## C52G5.2 (THAP4-like heme-binding beta-barrel domain-containing protein), Caenorhabditis elegans

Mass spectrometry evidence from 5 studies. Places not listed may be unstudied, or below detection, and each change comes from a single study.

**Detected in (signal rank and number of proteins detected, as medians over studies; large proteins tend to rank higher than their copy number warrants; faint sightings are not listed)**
  young adult	#2200 of 4900 (1 study)
  whole body	#2500 of 5200 (2 studies, 2200 to 2800)
  whole animal	#3000 of 4700 (2 studies, 2700 to 3300)